AKR7A2 Aflatoxin B1 aldehyde reductase member 2, Homo sapiens (entries 1 to 260 of 1043)

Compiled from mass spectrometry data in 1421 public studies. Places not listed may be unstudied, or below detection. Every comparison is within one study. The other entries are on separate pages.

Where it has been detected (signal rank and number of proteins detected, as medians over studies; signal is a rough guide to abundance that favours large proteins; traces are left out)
• kidney tubules | #120 of 5000 (1 study)
• jejunal enteroids | #170 of 6700 (1 study)
• jejunal mucosa | #200 of 6400 (1 study)
• NCI-H660 cells | #300 of 9500 (1 study)
• pancreatic neuroendocrine neoplasm | #270 of 7000 (1 study)
• intestinal organoid monolayers (Homo sapiens with microbial community) | #300 of 6300 (1 study)
• jejunal enterocytes | #300 of 6200 (1 study)
• medulla oblongata | #210 of 2900 (1 study)
• pancreatic islets | #270 of 4700 (3 studies, 260 to 630)
• cultured adipocytes | #310 of 6000 (1 study)
• medulloblastoma tumor | #380 of 8300 (1 study)
• 2-cell embryo | #330 of 6100 (1 study)
• differentiated neurons | #260 of 3200 (1 study)
• SEM cells | #420 of 8100 (1 study)
• germinal vesicle oocytes | #380 of 6000 (1 study)
• articular chondrocytes | #420 of 7200 (1 study)
• adrenal gland | #410 of 6300 (3 studies, 130 to 550)
• IMR-90 cells | #450 of 7500 (1 study)
• breast milk | #110 of 460 (1 study)
• prostate tumor orthograft (Homo sapiens with Mus musculus) | #300 of 3000 (1 study)
• perirhinal cortex | #390 of 4900 (1 study)
• entorhinal cortex | #410 of 4800 (1 study)
• ovary | #350 of 3600 (2 studies, 280 to 420)
• CA1 region of hippocampus | #450 of 5300 (1 study)
• small airway | #320 of 2600 (1 study)
• skin tumor | #500 of 6500 (1 study)
• medulloblastoma | #550 of 7700 (2 studies, 360 to 750)
• bronchoalveolar lavage fluid | #360 of 3200 (2 studies, 240 to 480)
• platelets | #360 of 3100 (7 studies, 220 to 470)
• retina | #430 of 4100 (2 studies, 320 to 540)
• patient-derived tumoroids | #550 of 6600 (1 study)
• olfactory bulb | #380 of 3000 (2 studies, 270 to 480)
• substantia nigra | #480 of 4800 (3 studies, 260 to 1400)
• choroid plexus organoids | #550 of 6300 (1 study)
• brainstem | #440 of 4000 (1 study)
• H441 cells | #630 of 7600 (3 studies, 520 to 1600)
• MDA-MB-415 cells | #460 of 4000 (1 study)
• enteroids | #580 of 6300 (1 study)
• lung microvascular endothelial cells | #500 of 4600 (1 study)
• primary hepatocytes | #520 of 4900 (3 studies, 510 to 520)
• CD34+ hematopoietic stem/progenitor cells | #620 of 7000 (1 study)
• C3A cells | #440 of 3400 (1 study)
• SK-MEL-28 cells | #630 of 7000 (2 studies, 500 to 770)
• EOL-1 cells | #580 of 5900 (1 study)
• iPSC-derived retinal pigment epithelium | #660 of 7600 (1 study)
• kidney cortex | #520 of 4600 (2 studies, 450 to 590)
• synovial fibroblasts | #590 of 6000 (1 study)
• Merkel cell carcinoma xenograft tumor (Homo sapiens with Mus musculus) | #800 of 11000 (1 study)
• red blood cells | #210 of 760 (5 studies, 180 to 290)
• anus | #390 of 2600 (1 study)
• iPSC-derived dopaminergic neurons | #750 of 8800 (1 study)
• intestinal epithelial cell monolayers | #590 of 5500 (1 study)
• brainstem organoids | #440 of 3000 (1 study)
• endometrium | #510 of 4000 (1 study)
• parietal cortex | #500 of 3700 (1 study)
• right ventricle myocardium | #420 of 2600 (1 study)
• SaOS-2 cells | #610 of 5400 (2 studies, 380 to 840)
• colon goblet cells | #680 of 6800 (1 study)
• adrenal medulla | #410 of 2400 (1 study)
• thyroid gland | #520 of 4000 (3 studies, 460 to 690)
• chronic lymphocytic leukemia cells | #520 of 3800 (3 studies, 410 to 710)
• TT cells | #760 of 8100 (1 study)
• subcutaneous adipose tissue | #470 of 3100 (4 studies, 250 to 760)
• left ventricle | #600 of 5000 (5 studies, 550 to 720)
• honeycomb cyst airway | #510 of 3500 (1 study)
• occipital artery | #560 of 4200 (1 study)
• high-grade glioma | #520 of 3500 (2 studies, 500 to 530)
• Ishikawa cells | #640 of 5400 (2 studies, 520 to 770)
• upper respiratory tract swabs (Homo sapiens with Severe acute respiratory syndrome coronavirus 2) | #310 of 1200 (1 study)
• patient-derived glioblastoma cells | #560 of 4100 (1 study)
• tubulointerstitium | #320 of 1300 (1 study)
• kidney | #470 of 2700 (10 studies, middle half 310 to 590)
• gingival fibroblasts (Homo sapiens with Human alphaherpesvirus 1) | #650 of 5200 (1 study)
• seminal vesicle | #390 of 1800 (1 study)
• LX-2 cells | #770 of 7300 (2 studies, 710 to 840)
• prostate cancer organoids | #760 of 7100 (1 study)
• SW1463 cells | #840 of 8600 (1 study)
• frontal cortex | #540 of 3500 (6 studies, 520 to 920)
• hepatocytes | #540 of 3500 (7 studies, 470 to 1100)
• lentoid bodies | #850 of 8700 (1 study)
• temporal lobe | #560 of 3800 (1 study)
• trigeminal ganglion | #440 of 2300 (1 study)
• left atrium | #680 of 5300 (1 study)
• mobilized peripheral blood CD34+ cells | #860 of 8300 (1 study)
• prostate | #470 of 2500 (4 studies, 280 to 700)
• white matter | #480 of 2600 (5 studies, 380 to 1600)
• brain | #650 of 4700 (5 studies, 320 to 800)
• U-87 MG cells | #810 of 7400 (3 studies, 430 to 1500)
• duodenum | #340 of 1300 (2 studies, 240 to 450)
• hippocampus | #610 of 4100 (4 studies, 310 to 920)
• blastocyst | #720 of 5800 (1 study)
• HepaRG cells | #450 of 2200 (3 studies, 340 to 490)
• PL-21 cells | #720 of 5700 (1 study)
• blood platelets | #490 of 2600 (4 studies, 360 to 650)
• KURAMOCHI cells | #680 of 5100 (1 study)
• left ventricle myocardium | #500 of 2700 (3 studies, 460 to 580)
• MV4-11 cells | #770 of 6300 (6 studies, 250 to 910)
• iPSC-derived midbrain progenitor cells | #790 of 6700 (1 study)
• MD55A3 cells | #850 of 7700 (1 study)
• lens | #290 of 880 (2 studies, 260 to 320)
• air-liquid interface bronchial epithelial cultures (Homo sapiens with Rhinovirus C) | #430 of 1900 (1 study)
• liver metastasis | #820 of 7000 (1 study)
• brain organoids (Homo sapiens with Oropouche virus) | #720 of 5200 (1 study)
• LS180 cells | #1000 of 11000 (1 study)
• heart left ventricle | #560 of 3100 (5 studies, 420 to 1700)
• 1321N1 cells | #1000 of 11000 (1 study)
• pancreas | #610 of 3600 (6 studies, 570 to 1400)
• HMy2.C1R cells | #900 of 7700 (1 study)
• oocytes | #450 of 1900 (1 study)
• SK-MEL-239 cells | #700 of 4700 (1 study)
• cortical organoids | #710 of 4900 (4 studies, 530 to 1700)
• colon | #680 of 4300 (8 studies, middle half 640 to 710)
• liver | #710 of 4700 (20 studies, middle half 520 to 920)
• peripheral blood mononuclear cells | #790 of 5900 (5 studies, 670 to 1800)
• MUTZ-3 cells | #670 of 4200 (1 study)
• B-ALL cells | #440 of 1800 (1 study)
• blood outgrowth endothelial cells | #950 of 8300 (1 study)
• cerebral organoids | #790 of 5700 (8 studies, middle half 600 to 1100)
• leukemic stem/progenitor cells | #920 of 7800 (1 study)
• right atrium | #760 of 5200 (2 studies, 620 to 910)
• blood | #490 of 2200 (2 studies, 420 to 570)
• iris | #560 of 2800 (1 study)
• THP-1 cells | #740 of 4800 (17 studies, middle half 640 to 960)
• femoral artery | #640 of 3600 (1 study)
• LPS141 cells | #880 of 6600 (1 study)
• HEK293A cells | #720 of 4400 (1 study)
• peripheral blood leukocytes | #690 of 4100 (1 study)
• double-positive cells | #820 of 5800 (1 study)
• thoracic aorta | #900 of 6800 (1 study)
• glomeruli | #680 of 4000 (2 studies, 610 to 760)
• carotid artery | #500 of 2200 (1 study)
• SET-2 cells | #840 of 5900 (1 study)
• liver endothelial cells | #1000 of 8400 (1 study)
• mature monocyte-derived dendritic cells (Homo sapiens with human herpesvirus 1) | #680 of 3800 (1 study)
• tear fluid | #570 of 2700 (6 studies, 460 to 720)
• premotor cortex | #670 of 3700 (1 study)
• teratoma | #650 of 3400 (1 study)
• pericytes | #900 of 6500 (1 study)
• mature monocyte-derived dendritic cells | #690 of 3800 (1 study)
• Mono-Mac-6 cells | #870 of 6000 (1 study)
• melanoma tumor | #590 of 2700 (1 study)
• reticulocytes | #380 of 1200 (1 study)
• THP-1 cells (Homo sapiens with Semliki Forest virus) | #790 of 4900 (1 study)
• KM12SM cells | #920 of 6700 (1 study)
• skin | #660 of 3400 (10 studies, middle half 560 to 920)
• skeletal muscle myotubes | #660 of 3400 (2 studies, 590 to 740)
• cerebral cortex | #840 of 5500 (5 studies, 560 to 940)
• PeTa cells | #690 of 3700 (1 study)
• occipital cortex | #710 of 3800 (1 study)
• stem cell-derived cardiomyocyte aggregates | #720 of 4000 (1 study)
• cerebellum | #700 of 3700 (5 studies, 540 to 890)
• THP-1 macrophages | #800 of 4800 (10 studies, middle half 690 to 970)
• bone marrow leukemic blasts | #540 of 2200 (1 study)
• naive T cells | #850 of 5400 (1 study)
• monocyte-derived mature dendritic cells (Homo sapiens with Human alphaherpesvirus 1) | #730 of 3900 (1 study)
• OCI-AML5 cells | #890 of 5900 (1 study)
• peripheral blood leukemia cells | #880 of 5600 (3 studies, 810 to 1300)
• meningioma | #470 of 1600 (2 studies, 250 to 690)
• OECM-1 cells | #960 of 6700 (1 study)
• lymph node | #530 of 2000 (1 study)
• mitral valve | #640 of 3000 (1 study)
• organotypic epidermis | #980 of 6700 (1 study)
• kidney tubulointerstitium | #990 of 6800 (1 study)
• nasal mucosa | #590 of 2400 (2 studies, 570 to 620)
• 22Rv1 cells | #850 of 5000 (8 studies, middle half 690 to 1200)
• ileum | #720 of 3500 (1 study)
• lung airway cells | #470 of 1500 (1 study)
• microglia | #1000 of 7200 (1 study)
• neural stem cell spheroids | #620 of 2600 (1 study)
• anterior lens capsule | #900 of 5500 (1 study)
• HCC1937 cells | #780 of 4100 (1 study)
• memory T cells | #920 of 5500 (1 study)
• lung endothelial cells | #1100 of 8500 (1 study)
• Ewing sarcoma cells | #1100 of 7300 (1 study)
• cardiac endothelial cells | #1100 of 8400 (1 study)
• HEK293 Flp-In cells | #1100 of 8400 (1 study)
• HCA2 fibroblasts | #550 of 2000 (1 study)
• cholangiocytes | #1100 of 7500 (1 study)
• colorectal cancer organoids | #980 of 6200 (3 studies, 910 to 1700)
• COR-L24 cells | #1200 of 8500 (1 study)
• temporal artery | #810 of 4200 (1 study)
• monocyte-derived mature dendritic cells | #780 of 3900 (1 study)
• AML blasts | #950 of 5800 (2 studies, 940 to 970)
• adipocytes | #770 of 3700 (2 studies)
• bone marrow mesenchymal stem cells | #800 of 4000 (3 studies, 740 to 1300)
• tonsil | #750 of 3600 (2 studies, 650 to 860)
• telencephalic organoids | #970 of 5900 (1 study)
• HFF-1 cells | #870 of 4700 (4 studies, 670 to 1700)
• amygdala | #520 of 1700 (1 study)
• kidney endothelial cells | #1200 of 8500 (1 study)
• colon cancer cells | #990 of 6100 (1 study)
• iPSC-derived microglia | #880 of 4800 (4 studies, 630 to 1300)
• ventricular zone | #640 of 2600 (1 study)
• SK-MEL-2 cells | #1000 of 6600 (1 study)
• breast | #610 of 2300 (6 studies, 500 to 950)
• conventional CD4+ T cells | #700 of 3000 (1 study)
• neurons | #970 of 5800 (1 study)
• ovarian tumor | #1100 of 7300 (3 studies, 910 to 1200)
• GAMG cells | #1100 of 7000 (2 studies, 570 to 1600)
• monocyte-derived mature dendritic cells (Homo sapiens with Human alphaherpesvirus 2) | #800 of 3900 (1 study)
• interventricular septum | #950 of 5400 (1 study)
• colon submucosa/wall | #710 of 3000 (1 study)
• visceral adipose tissue | #610 of 2300 (3 studies, 330 to 1100)
• pluripotent stem cell-derived neurons | #830 of 4100 (1 study)
• Jurkat cells | #1000 of 5900 (18 studies, middle half 850 to 1200)
• T47D cells | #850 of 4300 (8 studies, middle half 700 to 1100)
• paraganglioma | #760 of 3500 (1 study)
• pancreatic tumor | #930 of 5100 (4 studies, 620 to 1200)
• THP-1 cells (Homo sapiens with Mycobacterium marinum) | #720 of 3100 (1 study)
• lung adenocarcinoma cells | #1100 of 7100 (2 studies, 1000 to 1200)
• KM12C cells | #1100 of 6800 (1 study)
• mature monocyte-derived dendritic cells (Homo sapiens with human herpesvirus 2) | #810 of 3800 (1 study)
• A431 cells | #1000 of 6200 (4 studies, 890 to 3100)
• infrarenal aorta | #630 of 2300 (1 study)
• WM239A cells | #1100 of 7200 (1 study)
• breast tumor | #750 of 3200 (9 studies, middle half 590 to 860)
• melanoma | #1100 of 7300 (3 studies, 1000 to 1200)
• prostate cancer cells | #1200 of 8400 (2 studies, 1100 to 1300)
• WaGa cells (Homo sapiens with Merkel cell polyomavirus) | #850 of 4200 (1 study)
• pancreatic stellate cells | #860 of 4200 (1 study)
• internal thoracic artery endothelial cells | #730 of 3000 (1 study)
• heart | #700 of 2800 (5 studies, 380 to 1100)
• pancreatic cancer cells | #1100 of 6300 (3 studies, 920 to 2900)
• colon mucosa | #810 of 3700 (4 studies, 710 to 900)
• LGG275 astrocytoma cells | #970 of 5300 (1 study)
• colorectal adenoma | #960 of 5200 (2 studies, 880 to 1000)
• bone marrow mesenchymal stromal cells | #930 of 4800 (2 studies, 870 to 980)
• aortic valve | #820 of 3800 (1 study)
• T-REx-293 cells | #1100 of 7100 (2 studies, 940 to 1300)
• endothelial colony forming cells | #1200 of 8300 (1 study)
• HMEC-1 cells | #770 of 3300 (1 study)
• olfactory mucosa | #770 of 3300 (1 study)
• DU145 cells | #1100 of 6200 (2 studies, 1000 to 1100)
• osteoblasts | #1100 of 7100 (1 study)
• olfactory neuroepithelial cells | #720 of 2900 (1 study)
• brain endothelial cells | #1200 of 8500 (1 study)
• HT-29 cells | #1100 of 7100 (6 studies, 860 to 1700)
• RS4;11 cells | #1000 of 5800 (1 study)
• KM12L4a cells | #1000 of 5600 (1 study)
• SKOV3-IP1 cells | #1100 of 6300 (1 study)
• epithelium overlying fibroblastic foci | #680 of 2500 (1 study)
• midbrain organoids | #900 of 4400 (2 studies, 890 to 910)
• SW620 cells | #960 of 5000 (6 studies, 760 to 1200)
• MOLM-13 cells | #950 of 4800 (4 studies, 480 to 1800)
• AML cells | #1000 of 5800 (4 studies, 450 to 2800)
• NCI-H2030 cells | #1000 of 5600 (2 studies, 920 to 1100)
• CD3+ T cells | #770 of 3100 (1 study)
• retinal pigment epithelium | #1200 of 7100 (1 study)
• bone marrow | #860 of 3800 (2 studies, 540 to 1200)
• pancreatic duct-like organoids | #1000 of 5200 (2 studies, 810 to 1200)
• cancer-associated fibroblasts | #1100 of 6700 (2 studies, 730 to 1500)
• HepAD38 cells | #920 of 4400 (1 study)
• MFM223 and MDA-MB-231 cells | #1200 of 6900 (1 study)
• stem cell-derived islets | #950 of 4700 (1 study)
• coronary artery endothelial cells | #870 of 3900 (4 studies, 690 to 1100)
• soleus muscle | #950 of 4700 (2 studies, 630 to 1300)
• placenta | #560 of 1600 (3 studies, 520 to 760)
• EA.hy926 cells | #1200 of 7900 (2 studies, 840 to 1600)
• aortic endothelial cells | #1100 of 6100 (2 studies, 1000 to 1200)
• MKL-1 cells (Homo sapiens with Merkel cell polyomavirus) | #880 of 3900 (1 study)